Homo sapiens ADIPOR2 (Adiponectin receptor protein 2)

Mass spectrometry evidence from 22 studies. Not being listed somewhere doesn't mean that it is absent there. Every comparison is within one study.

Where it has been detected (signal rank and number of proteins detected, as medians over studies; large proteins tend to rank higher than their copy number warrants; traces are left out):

- intestinal organoid monolayers (Homo sapiens with microbial community): no. 2500 of 6300 (1 study)
- colon organoids: no. 3800 of 7400 (1 study)
- BLM cells: no. 3900 of 7700 (1 study)
- HEK293 cells: no. 4500 of 7700 (3 studies, 3600 to 4600)
- NCI-H929 cells: no. 5500 of 8500 (1 study)
- HEK293 Flp-In cells: no. 5800 of 8400 (1 study)

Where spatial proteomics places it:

- endoplasmic reticulum membrane (UniProt gives cell membrane): HEK293 cells
- plasma membrane: liver

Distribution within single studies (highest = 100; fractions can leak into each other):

- SK-BR-3 cells 100, LCC2 cells 41, HCC1954 cells 37, MCF7 cells 36, down to HCC70 cells 22
- ALL-PO cells 100, REH cells 75, BE-13 cells 38, KOPN-8 cells 35, down to Jurkat cells 9
- MCF7 cells 100, BLM cells 86, K562 cells 32, SK-MEL-2 cells 19

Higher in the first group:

- differentiated epithelial cells of human colon organoids grown in vitro vs stem cells of human colon organoids grown in vitro; differentiated cells vs stem cells: 4-fold (n=3)
- human Huh7 hepatoma cells; 10 mM FAC with copper vs untreated: 1.6-fold (n=4)
- human IMR90 lung fibroblasts; 8 uM Bortezomib (4 h) vs untreated, senescent cells: quantified only in Senescent + Bortezomib (n=4)
- human NCI-H929 multiple myeloma cells; KANSL2 overexpression vs empty-vector control: 1.5-fold (n=4)
- human OPM2 multiple myeloma cells; 3 nM carfilzomib (16 h) vs DMSO: 1.8-fold (n=3)
- human PANC-1 pancreatic carcinoma cells; vvDD-IL2 vaccinia virus infection vs mock: 1.4-fold (n=4)
- laser-microdissected cells from formalin-fixed prostate tissue of a patient with signet ring cell carcinoma; signet ring carcinoma cells vs non-cancerous epithelial cells: quantified only in signet ring cells (n=3)
- in vitro differentiated human SGBS adipocytes; rosiglitazone vs DMSO (8 days): 1.6-fold (n=3)
- in vitro differentiated human SGBS adipocytes; 10 µM TBBPS vs DMSO (8 days): 2-fold (n=4)
- in vitro differentiated human SGBS adipocytes; 10 µM TCBPS vs DMSO (8 days): 2.2-fold (n=4)
- human SW620 colorectal adenocarcinoma cells vs human SW480 colorectal adenocarcinoma cells; SW620 vs SW480 cells: 1.4-fold (n=3)

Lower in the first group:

- human HCT-116 colon cancer cells; CB039 (24 h) vs DMSO: quantified only in DMSO (n=4)
- human HCT-116 colon cancer cells; CB093 (24 h) vs DMSO: quantified only in DMSO (n=4)
- human HEK cells with inducible His-tagged SPG7; doxycycline-induced SPG7 E409Q vs uninduced (DMSO): 4.5-fold (n=5)
- human K562 chronic myeloid leukemia cells and their imatinib-resistant derivative ImR; imatinib-resistant ImR vs parental K562, both drug-free: 2-fold (n=4)
- in vitro differentiated human SGBS adipocytes; 10 µM TBBPA vs DMSO (8 days): 9.5-fold (n=4)
- in vitro differentiated human SGBS adipocytes; 10 µM TCBPA vs DMSO (8 days): 3.2-fold (n=4)

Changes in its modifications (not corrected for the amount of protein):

- S37 phosphorylation (Q86V24): human DLD-1 cells; 10% serum (10 min) vs untreated: 4.5-fold lower (n=4)